## Plasma lipids in human diabetic kidney disease compared with healthy controls, negative-ion LC-MS

Plasma from patients with biopsy-proven diabetic kidney disease was compared with plasma from healthy volunteers. Lipids were extracted with methanol/MTBE/chloroform and measured by reversed-phase LC-QTOF in negative ion mode.

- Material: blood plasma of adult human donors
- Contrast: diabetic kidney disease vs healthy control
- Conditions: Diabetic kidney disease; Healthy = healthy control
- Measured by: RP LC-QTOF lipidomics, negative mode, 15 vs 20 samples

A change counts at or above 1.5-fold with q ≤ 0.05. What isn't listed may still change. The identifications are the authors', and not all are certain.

Of 404 compounds compared, 19 were higher and 10 lower in “Diabetic kidney disease” than in “Healthy”.

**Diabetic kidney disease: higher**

| Name | Fold change | Replicates agreeing |
| --- | --- | --- |
| DG 18:1_18:1 | 2.1-fold | 14/15 |
| DG 18:0_18:2 | 2-fold | 14/15 |
| DG 16:0_18:1 | 1.9-fold | 15/15 |
| DG 16:1_18:1 | 1.9-fold | 15/15 |
| DG 18:1_18:2 | 1.9-fold | 13/15 |
| DG 16:0_20:3 | 1.9-fold | 13/15 |
| DG 16:0_18:2 | 1.8-fold | 15/15 |
| FA 20:2 | 1.8-fold | 15/15 |
| FA 20:1 | 1.7-fold | 13/15 |
| TG 16:0_19:1_20:4 | 1.7-fold | 12/15 |
| DG 16:0_22:5 | 1.6-fold | 14/15 |
| PE 18:0_20:4 | 1.6-fold | 15/15 |
| DG 18:1_20:4 | 1.6-fold | 15/15 |
| PE 16:0_18:2 | 1.6-fold | 14/15 |
| TG 15:0_18:1_18:2 | 1.6-fold | 13/15 |
| FAHFA 18:2_22:3 | 1.6-fold | 14/15 |
| Cer 18:1;O2/22:1 | 1.5-fold | 15/15 |
| Cer 18:2;O2/22:0 | 1.5-fold | 15/15 |
| FA 22:4 | 1.5-fold | 14/15 |

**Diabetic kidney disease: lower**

| Compound | Fold change | Replicates agreeing |
| --- | --- | --- |
| PC 17:0_20:6 | 1.8-fold | 12/15 |
| PC 14:0_20:4 | 1.8-fold | 11/15 |
| PI 32:0 | 1.7-fold | 12/15 |
| SM 18:2_14:0 | 1.7-fold | 14/15 |
| PC 16:0/20:4;O2 | 1.7-fold | 13/15 |
| PC 15:0_20:4 | 1.6-fold | 14/15 |
| SM 18:1_12:0 | 1.6-fold | 12/15 |
| PC 16:1_16:0;3O | 1.6-fold | 13/15 |
| PS 40:3 | 1.5-fold | 14/15 |
| PA 36:4 | 1.5-fold | 11/15 |

Diacylglycerols rise 1.6 to 2.1-fold, along with free fatty acids such as FA 20:2 and FA 20:1. Several phosphatidylcholines and sphingomyelins, such as PC 14:0_20:4 and SM 18:2_14:0, fall.